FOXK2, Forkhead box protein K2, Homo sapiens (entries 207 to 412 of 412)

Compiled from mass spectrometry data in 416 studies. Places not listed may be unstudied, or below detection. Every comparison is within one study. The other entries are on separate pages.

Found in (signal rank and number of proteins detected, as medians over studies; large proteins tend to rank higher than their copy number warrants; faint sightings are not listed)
- cortical organoids — no. 4200 of 6100 (1 study)
- colon organoids — no. 4600 of 7500 (1 study)
- HaCaT cells — no. 5100 of 9000 (2 studies, 4900 to 5200)
- OECM-1 cells — no. 4400 of 6700 (1 study)
- mobilized peripheral blood CD34+ cells — no. 4900 of 8300 (1 study)
- cultured cancer cells — no. 4900 of 8300 (1 study)
- PEO1 cells — no. 4300 of 6300 (1 study)
- H441 cells — no. 4800 of 7700 (2 studies, 4500 to 5100)
- tumor — no. 4300 of 6200 (1 study)
- SNU-C5 cells — no. 4900 of 8000 (1 study)
- MCF10A cells — no. 4700 of 7300 (4 studies, 3700 to 5200)
- Calu-3 cells — no. 4700 of 7400 (2 studies, 4200 to 5300)
- prefrontal cortex — no. 5100 of 8500 (1 study)
- osteosarcoma cells — no. 4700 of 7100 (1 study)
- leukemic stem/progenitor cells — no. 4900 of 7800 (1 study)
- lentoid bodies — no. 5200 of 8700 (1 study)
- NCI-H929 cells — no. 5100 of 8500 (1 study)
- HT-29 cells — no. 5300 of 9100 (3 studies, 220 to 5400)
- fibroblasts (Homo sapiens with Murine respirovirus) — no. 4800 of 7300 (1 study)
- SNU-C5 cells (Homo sapiens with Escherichia coli) — no. 5300 of 9100 (1 study)
- iPSC-derived macrophages — no. 5400 of 9100 (1 study)
- TIG-3 cells — no. 4600 of 6700 (1 study)
- kidney tubular epithelial cells — no. 5400 of 9200 (1 study)
- iPSC-derived cardiac cells — no. 4700 of 6800 (1 study)
- endothelial colony forming cells — no. 5200 of 8300 (1 study)
- iPSC-derived neurons — no. 5200 of 8200 (2 studies, 4700 to 5600)
- mammary xenograft tumor (Homo sapiens with Mus musculus) — no. 5200 of 8100 (1 study)
- embryoid bodies — no. 4900 of 7200 (1 study)
- NCI-H1568 cells — no. 4900 of 7200 (1 study)
- giant cell tumor of bone cells — no. 4900 of 7000 (1 study)
- HT-1080 cells — no. 5500 of 8500 (2 studies, 5400 to 5600)
- NCI-H2030 cells — no. 5400 of 7900 (1 study)
- HFFF-TERT fibroblasts (Homo sapiens with Human betaherpesvirus 5) — no. 5300 of 7800 (1 study)
- lung — no. 6100 of 9800 (2 studies, 5400 to 6800)
- NCI-H1975 cells — no. 5500 of 7900 (1 study)

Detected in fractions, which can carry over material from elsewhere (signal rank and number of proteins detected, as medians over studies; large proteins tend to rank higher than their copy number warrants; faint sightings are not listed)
- HEK293F cells, nucleus — no. 1000 of 5100 (1 study)

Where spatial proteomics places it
- nucleus — NCI-H1568 cells, NCI-H1975 cells, NCI-H2009 cells, NCI-H727 cells, HEK293 cells, U2OS cells, iNeurons
- nucleosol — HCC827 cells, MCF7 cells, NCI-H322 cells
- chromatin — U2OS cells, A549 cells

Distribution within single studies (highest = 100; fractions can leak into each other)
- autonomic ganglia cancer cell lines 100, bone cancer cell lines 80, prostate cancer cell lines 64, upper aerodigestive tract cancer cell lines 63, down to thyroid cancer cells 30
- RKO cells 100, induced pluripotent stem cells 59, HT-29 cells 39
- COR-L24 cells 100, SU.86.86 cells 61, KYSE-270 cells 36, TT cells 31
- SK-N-AS cells 100, HEK293T cells 88, Jurkat cells 81, CAL-33 cells 48
- HLE cells 100, Huh7 cells 76, SNU-182 cells 63, HepG2 cells 63, down to Hep3B cells 28
- LPS141 cells 100, Jurkat cells 87, MCF7 cells 81, A431 cells 80, down to NCI-H1975 cells 23
- HLE cells 100, Huh7 cells 77, SNU-182 cells 63, HepG2 cells 63, down to Hep3B cells 28
- fractions of neural stem cells: nucleus 100, whole 34, cytosol 20

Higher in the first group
- adrenocortical tumour vs normal adrenal tissue [adrenal gland tissue from children]: 1.6x (n=32)
- EBV infection (2 days) vs uninfected [primary B cells isolated from human peripheral blood and cultured]: 1.8x (n=3)
- EBV infection (4 days) vs uninfected [primary B cells isolated from human peripheral blood and cultured]: 1.4x (n=3)
- EBV infection (7 days) vs uninfected [primary B cells isolated from human peripheral blood and cultured]: 1.4x (n=3)
- EBV infection (28 days) vs uninfected [primary B cells isolated from human peripheral blood and cultured]: 1.4x (n=3)
- prototypic OROV BeAn infection vs mock [brain organoids derived from human induced pluripotent stem cells]: 1.6x (n=3)
- embryoid bodies vs iPSCs [embryoid bodies differentiated from human hi12 iPSCs vs human hi12 induced pluripotent stem cells]: 1.6x (n=3)
- TGFB1 (10 ng/mL, 48 h) vs untreated [human HCCLM3 hepatocellular carcinoma cells]: 2.1x (n=3)
- day 4 vs day 0 of neuronal differentiation [H9 human embryonic stem cells differentiating into induced neurons by NGN2 induction]: 1.4x (n=2)
- day 6 vs day 0 of neuronal differentiation [H9 human embryonic stem cells differentiating into induced neurons by NGN2 induction]: 1.6x (n=2)
- day 8 vs day 0 of neuronal differentiation [H9 human embryonic stem cells differentiating into induced neurons by NGN2 induction]: 1.6x (n=2)
- day 10 vs day 0 of neuronal differentiation [H9 human embryonic stem cells differentiating into induced neurons by NGN2 induction]: 1.6x (n=2)
- day 12 vs day 0 of neuronal differentiation [H9 human embryonic stem cells differentiating into induced neurons by NGN2 induction]: 1.5x (n=2)
- passage 0 vs day 17 of differentiation [human induced pluripotent stem cells differentiated into keratinocytes in culture]: 1.9x (n=5)
- HSV-1 (MOI 1, 5 days) vs mock infection [human iPSC-derived (KOLF2.1J) neurons differentiated for 21 days]: 2.3x (n=3)
- large cell neuroendocrine carcinoma vs adenocarcinoma [early-stage non-small cell lung cancer tumours]: 1.6x (n=10)
- co-culture with neural progenitor cells vs spheroids alone [human MCF-7 breast cancer cells FACS-sorted from 3D spheroids]: 1.3x (n=4)
- radioresistant OE33R vs parental radiosensitive OE33P [human OE33 oesophageal adenocarcinoma cells]: 1.6x (n=4)
- 48 h after enzymatic dissociation vs undissociated monolayer [human induced pluripotent stem cell-derived retinal pigment epithelium monolayers]: 1.3x (n=3)
- differentiated vs undifferentiated, wild type [human SH-SY5Y neuroblastoma cells]: 2.3x (n=3)
- 4 days vs 0 min of differentiation [human pluripotent stem cells differentiating into cerebral organoids]: 1.3x (n=4)
- 8 days vs 0 min of differentiation [human pluripotent stem cells differentiating into cerebral organoids]: 1.5x (n=4)

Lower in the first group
- NS1 G184R vs NS1 G184 virus (dsRNA-binding mutant, F103/M106 background) [human A549 cells]: 1.5x (n=6)
- doxycycline-induced EWSR1-FLI1 knockdown vs untreated [human A673 Ewing sarcoma cells with doxycycline-inducible EWSR1-FLI1 shRNA]: 1.7x (n=3)
- doxycycline-induced EWSR1-FLI1 knockdown vs untreated [human CHLA-10 Ewing sarcoma cells with doxycycline-inducible EWSR1-FLI1 shRNA]: 1.6x (n=3)
- covalent PIN1 inhibitor CL41 vs DMSO [cultured human cells]: 1.3x (n=2)
- gefitinib-resistant HCC827/GR vs parental HCC827 [human HCC827 lung adenocarcinoma cells]: 1.7x (n=3)
- CSC-enriched spheroids in serum-free 3D culture vs adherent parental cells in serum-containing medium [human HCT116 colorectal cancer cells]: 3.9x (n=3)
- Torin2 (24 h) vs DMSO [human HMC3 microglial cells]: 3.1x (n=3)
- PHD2 and GSTP1 double knockout vs control [human HT29 colorectal cancer cells]: 1.5x (n=3)
- Zika virus infection vs mock, in empty-vector control cells [human Huh7.5 hepatoma cells transduced with lentivirus]: 2.2x (n=4)
- dengue virus 2 infection vs mock, in empty-vector control cells [human Huh7.5 hepatoma cells transduced with lentivirus]: 1.7x (n=5)
- induced hepatocytes vs iPSCs, both control [induced hepatocytes differentiated from human iPSCs in culture vs human induced pluripotent stem cells]: 2.9x (n=5)
- day 17 of differentiation vs day 0 iPSCs [human Ff-I01 iPSCs differentiated into hepatocyte-like cells in 2D culture]: 2x (n=2)
- day 21 of differentiation vs day 0 iPSCs [human Ff-I01 iPSCs differentiated into hepatocyte-like cells in 2D culture]: 2.1x (n=3)
- chronic BRAF-inhibitor resistant vs parental, both DMSO-treated [human K029A melanoma cells]: 1.5x (n=3)
- heat shock (0 h recovery) vs mock shock [NP-40-soluble proteins of human K562 cells]: 1.7x (n=3)
- heat shock (1 h recovery) vs mock shock [NP-40-soluble proteins of human K562 cells]: 1.7x (n=3)
- heat shock (2 h recovery) vs mock shock [NP-40-soluble proteins of human K562 cells]: 1.5x (n=3)
- STARD7 shRNA knockdown vs control shRNA [human MCF7 breast cancer cells]: 2.7x (n=3)
- palbociclib (7 days) vs DMSO, in serum-containing medium [human MDA-MB-231 breast cancer cells]: 1.4x (n=2)
- palbociclib (7 days) vs DMSO, serum-free medium for the last 24 h [human MDA-MB-231 breast cancer cells]: 1.5x (n=3)
- CD44 siRNA knockdown vs control [human MDA-MB-468 breast cancer cells]: 1.4x (n=3)
- day 59 duct-like organoids vs day 13 pancreatic progenitors [pancreatic cells differentiated in vitro from human embryonic stem cell line HUES8]: 1.4x (n=3)
- 5 uM brequinar (7 days) vs DMSO [human PaTu-8902 pancreatic cancer cells]: 1.6x (n=3)
- day 3 vs day 0 of neuronal induction, 2D culture [human ReNcell neural stem cells differentiated into neurons]: 1.5x (n=2)
- day 8 vs day 0 of neuronal induction, 2D culture [human ReNcell neural stem cells differentiated into neurons]: 1.8x (n=2)
- day 18 vs day 0 of neuronal induction, 2D culture [human ReNcell neural stem cells differentiated into neurons]: 1.7x (n=2)
- differentiation for 10 days vs undifferentiated, wild type [human SH-SY5Y neuroblastoma cells]: 1.5x (n=3)
- H2O2 (60 min) vs untreated [chromatin fraction of human U2OS cells]: 2.2x (n=4)
- 100 mM ethanol for 48 h vs untreated [human VL-17A cells (HepG2 derivative overexpressing alcohol dehydrogenase and CYP2E1)]: 1.5x (n=5)

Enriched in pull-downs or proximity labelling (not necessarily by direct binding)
- BirA*-TLK2 pull-down vs BirA* alone [streptavidin pull-downs of biotinylated proteins from human AD-293 cells transiently expressing BirA* fusions, grown with biotin]: 3.8x (n=9)
- PU.1 ΔQ-BirA vs NLS-BirA [BirA fusion streptavidin pull-downs from human CTV-1 cells]: 3x (n=3)
- BirA*-ARGLU1 pull-down vs BirA* alone, both vehicle-treated [BioID streptavidin pull-downs of BirA*-ARGLU1 from human Flp-In T-REx 293 cells vs streptavidin pull-downs of BirA* control from human Flp-In T-REx 293 cells]: quantified only in ARGLU1 vehicle (n=2)
- HDAC1-FLAG pull-down vs control pull-down [anti-FLAG pull-downs from human HAP1 cells]: 93x (n=3)
- EdU-biotin nascent DNA pull-down vs no biotin-azide control [nascent DNA iPOND pull-downs from human HCT116 cells]: quantified only in untreated (n=3)
- full-length RNPS1-TurboID vs NLS-TurboID control [streptavidin pull-downs of biotinylated proteins from human HEK293 Flp-In T-REx cells expressing FLAG-TurboID constructs]: quantified only in RNPS1 full-length (n=4)
- RNPS1 C-terminal deletion-TurboID vs NLS-TurboID control [streptavidin pull-downs of biotinylated proteins from human HEK293 Flp-In T-REx cells expressing FLAG-TurboID constructs]: quantified only in RNPS1 DelC (n=4)
- EHMT2-BirA*Flag pull-down vs BirA*Flag alone [streptavidin pull-downs from human HEK293 cells]: 10x (n=3)
- BirA*Flag-tLT330 pull-down vs BirA*Flag alone [streptavidin pull-downs from human HEK293 cells]: 4.3x (n=3)
- tLT330-BirA*Flag pull-down vs BirA*Flag alone [streptavidin pull-downs from human HEK293 cells]: 4.3x (n=3)
- anti-CCT3 IP vs mock IgG IP, nuclear fraction [pull-downs from the nuclear fraction of DSP-crosslinked human HEK293-F cells]: quantified only in nucleus CCT3 (n=4)
- N-terminal BirA-PAX3-FOXO1 proximity labelling vs BirA alone [streptavidin pull-downs of biotinylated proteins from human HEK293T cells]: 22x (n=4)
- C-terminal BirA-PAX3-FOXO1 proximity labelling vs BirA alone [streptavidin pull-downs of biotinylated proteins from human HEK293T cells]: 13x (n=4)
- ERα-Flag BAR without doxycycline vs with doxycycline (ERα-Flag silenced) [anti-Flag BAR pull-downs from human MCF7-Tet-Off cells with inducible ERα-Flag]: 7.8x (n=3)
- C/EBPα p42-BirA vs BirA alone [neutravidin pull-downs of biotinylated proteins from human NB4 cells expressing BirA ligase]: 7.1x (n=8)
- C/EBPα p30-BirA vs BirA alone [neutravidin pull-downs of biotinylated proteins from human NB4 cells expressing BirA ligase]: 4.7x (n=4)
- myc-BirA*-TLE3 proximity labelling vs myc-BirA* alone [streptavidin pull-downs from human U2OS cells expressing myc-BirA* constructs]: 2.6x (n=2)
- TurboID-TAp53γ pull-down vs TurboID alone [streptavidin pull-downs from human U2OS Flp-In T-REx cells expressing TurboID fusions, induced with tetracycline for 24 h]: 2.1x (n=3)
- TurboID-Δ133p53α pull-down vs TurboID alone [streptavidin pull-downs from human U2OS Flp-In T-REx cells expressing TurboID fusions, induced with tetracycline for 24 h]: 2.3x (n=3)
- TurboID-Δ133p53β pull-down vs TurboID alone [streptavidin pull-downs from human U2OS Flp-In T-REx cells expressing TurboID fusions, induced with tetracycline for 24 h]: 2.9x (n=3)

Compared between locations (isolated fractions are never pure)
- late vs early endosomes, infected without amphotericin B [Homo sapiens A549 cells]: 1.8x higher (n=3)
- nuclear fraction vs cytoplasmic fraction [Homo sapiens HEK293F cells]: 6.1x higher (n=4)
- HepG2 cells vs PH5CH hepatocytes [Homo sapiens]: 1.6x higher (n=3)
- HLE cells vs PH5CH hepatocytes [Homo sapiens]: 2.2x higher (n=3)
- hiPS cells vs HEK293 cells, both carrying inducible KRAB-dCas9 [Homo sapiens]: 8x lower (n=3)
- neurites vs somata, wild-type ZNF804A [Homo sapiens iPSC-derived cortical neurons]: 1.8x lower (n=5)
- nucleus vs whole cell input [human neural stem cells]: 2.8x higher (n=4)
- nucleus vs cytosol [human neural stem cells]: 4x higher (n=4)
- RKO cells vs iPSCs [Homo sapiens]: 1.6x higher (n=3)

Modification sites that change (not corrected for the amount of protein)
- S170 phosphorylation (Q01167): CT45 siRNA vs control siRNA, carboplatin [human 59M ovarian cancer cells]: 1.6x lower (n=4)
- S170 phosphorylation (Q01167): MRTX1257 (24 h) vs DMSO [human NCI-H358 lung cancer cells]: 1.7x lower (n=4)
- S170 phosphorylation (Q01167): MRTX1257 (24 h) vs DMSO [human MIA PaCa-2 pancreatic cancer cells]: 1.9x lower (n=4)
- S170 phosphorylation (Q01167): vvDD-IL2 vaccinia virus infection vs mock [human PANC-1 pancreatic carcinoma cells]: 1.4x lower (n=4)
- S170 phosphorylation (Q01167): copanlisib (24 h) vs vehicle control (24 h) [human pancreatic ductal adenocarcinoma cells]: 4.7x lower (n=3)
- S170 phosphorylation (Q01167): copanlisib plus subasumstat (24 h) vs vehicle control (24 h) [human pancreatic ductal adenocarcinoma cells]: 4.7x lower (n=3)
- S170 phosphorylation (Q01167): okadaic acid vs untreated [human retinal pigment epithelial cells]: 1.4x lower (n=3)
- S170 phosphorylation (Q01167): DYRK1B-SFB overexpression (doxycycline, 36 h) vs DYRK1B control line [human RPE1 epithelial cells]: 1.8x lower (n=2)
- S170 phosphorylation (Q01167): DYRK1A(WT)-SFB overexpression vs parental [human RPE-1 retinal pigment epithelial cells]: 2.7x lower (n=4)
- S170 phosphorylation (Q01167): kinase-dead DYRK1A(K188R)-SFB vs wild-type DYRK1A-SFB overexpression [human RPE-1 retinal pigment epithelial cells]: 2.7x higher (n=4)
- S170 phosphorylation (Q01167): MRTX1257 (24 h) vs DMSO [human SW837 colorectal cancer cells]: 1.9x lower (n=4)
- S170 phosphorylation (Q01167): MRTX1257 (72 h) vs DMSO [human SW837 colorectal cancer cells]: 2.2x lower (n=4)
- S170 phosphorylation (Q01167): lipid-tethered Siglec-9 glycopolypeptide vs vehicle, both with LPS for 5 min [CMAS knockout THP-1 macrophages stimulated with LPS]: 1.3x higher (n=3)
- S195 phosphorylation (Q01167): cisplatin for 24 h vs untreated, V5 control cells [human OVCAR5 ovarian cancer cells]: 2.8x higher (n=4)
- S195 phosphorylation (Q01167): cisplatin for 24 h vs untreated, V5-CT45 cells [human OVCAR5 ovarian cancer cells]: 2.4x higher (n=4)
- S239 phosphorylation (Q01167): HBSS starvation (1 h) vs fed DMEM [human A549 cells]: 1.8x higher (n=6)
- S239 phosphorylation (Q01167): 10% serum (10 min) vs untreated [human BT-474 cells]: 2.1x higher (n=4)
- S239 phosphorylation (Q01167): cisplatin for 24 h vs untreated, V5 control cells [human OVCAR5 ovarian cancer cells]: quantified only in V5 untreated (n=4)
- S239 phosphorylation (Q01167): vvDD-IL2 vaccinia virus infection vs mock [human PANC-1 pancreatic carcinoma cells]: 1.4x higher (n=4)
- S239 phosphorylation (Q01167): copanlisib plus subasumstat (24 h) vs vehicle control (24 h) [human pancreatic ductal adenocarcinoma cells]: 1.5x lower (n=3)
- S239 phosphorylation (Q01167): 4 days vs 0 min of differentiation [human pluripotent stem cells differentiating into cerebral organoids]: 1.3x higher (n=4)
- S252 phosphorylation (Q01167): 4 days vs 0 min of differentiation [human pluripotent stem cells differentiating into cerebral organoids]: 1.9x higher (n=4)
- S252 phosphorylation (Q01167): 8 days vs 0 min of differentiation [human pluripotent stem cells differentiating into cerebral organoids]: 1.9x higher (n=4)
- S30 phosphorylation (Q01167): activation for 18 h vs unstimulated [human Jurkat T cells]: 2x lower (n=3)
- S30 phosphorylation (Q01167): USP7 inhibitor (2 h) vs untreated [human retinal pigment epithelial cells]: 1.5x lower (n=3)
- S30 phosphorylation (Q01167): okadaic acid vs untreated [human retinal pigment epithelial cells]: 1.5x lower (n=3)
- S369 phosphorylation (Q01167): 10% serum (10 min) vs untreated [human cardiac myocytes (HCM) in culture]: 4.2x lower (n=4)
- S369 phosphorylation (Q01167): 10% serum (10 min) vs untreated [human DLD-1 cells]: 2.2x lower (n=4)
- S369 phosphorylation (Q01167): 10% serum (10 min) vs untreated [human MIA PaCa-2 cells]: 2.5x lower (n=4)
- S369 phosphorylation (Q01167): 10% serum (10 min) vs untreated [human ML-1 cells]: 1.8x lower (n=4)
- S369 and/or S373 phosphorylation (Q01167): IGF-1 (10 nM, 15 min) vs unstimulated [human SH-SY5Y neuroblastoma cells, serum-starved for 4 h]: 2x lower (n=6)
- S369 and/or S373 phosphorylation (Q01167): 1Ins analog (10 nM, 15 min) vs unstimulated [human SH-SY5Y neuroblastoma cells, serum-starved for 4 h]: 2x lower (n=6)
- S373 phosphorylation (Q01167): HBSS starvation (1 h) vs fed DMEM [human A549 cells]: 1.8x lower (n=6)
- S373 phosphorylation (Q01167): 10% serum (10 min) vs untreated [human cardiac myocytes (HCM) in culture]: 2.7x lower (n=4)
- S373 phosphorylation (Q01167): Humanin (200 nM, 12 h) vs untreated [patient-derived glioblastoma stem-like cells grown in culture]: 4.5x lower (n=3)
- S373 phosphorylation (Q01167): 10% serum (10 min) vs untreated [human MIA PaCa-2 cells]: 2.7x lower (n=4)
- S373 phosphorylation (Q01167): cisplatin for 24 h vs untreated, V5 control cells [human OVCAR5 ovarian cancer cells]: 2.4x higher (n=4)
- S373 phosphorylation (Q01167): cisplatin for 24 h vs untreated, V5-CT45 cells [human OVCAR5 ovarian cancer cells]: 2x higher (n=4)
- S373 phosphorylation (Q01167): LB-100 (4 µM, 12 h) vs untreated [human SW-480 colorectal adenocarcinoma cells]: 1.9x lower (n=4)
- S381 phosphorylation (Q01167): 10% serum (10 min) vs untreated [human ML-1 cells]: 1.9x higher (n=4)
- S392 phosphorylation (Q01167): HBSS starvation (1 h) vs fed DMEM [human A549 cells]: 4.1x lower (n=6)
- S392 and/or S394 phosphorylation (Q01167): CT45 siRNA vs control siRNA, carboplatin [human 59M ovarian cancer cells]: quantified only in siCtrl carboplatin (n=4)
- S394 phosphorylation (Q01167): HBSS starvation (1 h) vs fed DMEM [human A549 cells]: 3.6x lower (n=6)
- S394 phosphorylation (Q01167): DYRK1A shRNA vs scramble control, both with doxycycline for 72 h [human U251 glioblastoma cells carrying doxycycline-inducible shRNA]: 6.5x higher (n=4)
- S398 phosphorylation (Q01167): CT45 siRNA vs control siRNA, untreated [human 59M ovarian cancer cells]: 4.7x higher (n=4)
- S398 phosphorylation (Q01167): HBSS starvation (1 h) vs fed DMEM [human A549 cells]: 1.9x lower (n=6)
- S398 phosphorylation (Q01167): rapamycin (1 h) vs untreated in DMEM [human A549 cells]: 2.1x lower (n=6)
- S398 phosphorylation (Q01167): 10% serum (10 min) vs untreated [human cardiac myocytes (HCM) in culture]: 1.8x higher (n=4)
- S398 phosphorylation (Q01167): MRTX1257 (24 h) vs DMSO [human NCI-H358 lung cancer cells]: 1.6x lower (n=4)
- S398 phosphorylation (Q01167): 500 nM HSND80 (24 h) vs DMSO [human MDA-MB-231 breast cancer cells]: 3.1x lower (n=4)
- S398 phosphorylation (Q01167): DYRK1B-SFB overexpression (doxycycline, 36 h) vs DYRK1B control line [human RPE1 epithelial cells]: 1.7x lower (n=2)
- S398 phosphorylation (Q01167): DYRK1A(WT)-SFB overexpression vs parental [human RPE-1 retinal pigment epithelial cells]: 1.5x higher (n=4)
- S398 phosphorylation (Q01167): kinase-dead DYRK1A(K188R)-SFB vs wild-type DYRK1A-SFB overexpression [human RPE-1 retinal pigment epithelial cells]: 1.4x lower (n=4)
- S398 phosphorylation (Q01167): 2 µM rosiglitazone vs solvent control [differentiated human SGBS adipocytes at day 12]: 2.2x higher (n=4)
- S398 phosphorylation (Q01167): differentiated adipocytes (solvent) vs preadipocytes [differentiated human SGBS adipocytes at day 12 vs human SGBS preadipocytes]: 2.9x lower (n=4)
- S424 phosphorylation (Q01167): HBSS starvation (1 h) vs fed DMEM [human A549 cells]: 5.7x higher (n=6)
- S424 phosphorylation (Q01167): 10% serum (10 min) vs untreated [human cardiac myocytes (HCM) in culture]: 7.4x lower (n=4)
- S424 phosphorylation (Q01167): 10% serum (10 min) vs untreated [human DLD-1 cells]: 1.7x lower (n=4)
- S424 phosphorylation (Q01167): vvDD-IL2 vaccinia virus infection vs mock [human PANC-1 pancreatic carcinoma cells]: 1.3x higher (n=4)
- S424 phosphorylation (Q01167): USP7 inhibitor (2 h) vs untreated [human retinal pigment epithelial cells]: 2x higher (n=3)
- S424 phosphorylation (Q01167): USP7 inhibitor (4 h) vs untreated [human retinal pigment epithelial cells]: 2.1x higher (n=2)
- S424 phosphorylation (Q01167): DYRK1A(WT)-SFB overexpression vs parental [human RPE-1 retinal pigment epithelial cells]: 3x lower (n=4)
- S424 and/or S428 phosphorylation (Q01167): insulin (10 nM, 15 min) vs unstimulated [human SH-SY5Y neuroblastoma cells, serum-starved for 4 h]: 2.5x lower (n=5)
- S424 and/or S428 phosphorylation (Q01167): IGF-1 (10 nM, 15 min) vs unstimulated [human SH-SY5Y neuroblastoma cells, serum-starved for 4 h]: 2x lower (n=6)
- S424 and/or S428 phosphorylation (Q01167): 1Ins analog (10 nM, 15 min) vs unstimulated [human SH-SY5Y neuroblastoma cells, serum-starved for 4 h]: 2x lower (n=6)
- S428 phosphorylation (Q01167): 30 min anti-IgM stimulation vs unstimulated, both with DMSO solvent [human BL-2 Burkitt lymphoma cells]: 1.4x lower (n=2)
- S428 phosphorylation (Q01167): 10% serum (10 min) vs untreated [human MIA PaCa-2 cells]: 1.6x higher (n=4)
- S428 phosphorylation (Q01167): DYRK1A(WT)-SFB overexpression vs parental [human RPE-1 retinal pigment epithelial cells]: 3x lower (n=4)
- S428 phosphorylation (Q01167): kinase-dead DYRK1A(K188R)-SFB vs wild-type DYRK1A-SFB overexpression [human RPE-1 retinal pigment epithelial cells]: 2.7x higher (n=4)
- S428 phosphorylation (Q01167): SCF (8 min) vs untreated [human skin-derived mast cells cultured from skin]: 2.2x higher (n=3)
- S428 phosphorylation (Q01167): 4 days vs 0 min of differentiation [human pluripotent stem cells differentiating into cerebral organoids]: 1.4x higher (n=4)
- S428 phosphorylation (Q01167): 8 days vs 0 min of differentiation [human pluripotent stem cells differentiating into cerebral organoids]: 1.4x higher (n=4)
- S428 phosphorylation (Q01167): hypoxia and glucose deprivation vs normoxia and glucose-replete [human T24 bladder cancer cells]: 3x lower (n=3)
- T13 phosphorylation (Q01167): activation for 18 h vs unstimulated [human Jurkat T cells]: 2.8x lower (n=3)
- T389 phosphorylation (Q01167): cisplatin for 24 h vs untreated, V5 control cells [human OVCAR5 ovarian cancer cells]: quantified only in V5 cisplatin 24h (n=4)
- T389 phosphorylation (Q01167): LB-100 (4 µM, 12 h) vs untreated [human SW-480 colorectal adenocarcinoma cells]: 2.3x lower (n=4)
- T634 phosphorylation (Q01167): 10% serum (10 min) vs untreated [human BT-474 cells]: 2.3x lower (n=4)
- T634 phosphorylation (Q01167): 10% serum (10 min) vs untreated [human cardiac myocytes (HCM) in culture]: 2.2x lower (n=4)
- T634 phosphorylation (Q01167): 10% serum (10 min) vs untreated [human ML-1 cells]: 1.7x lower (n=4)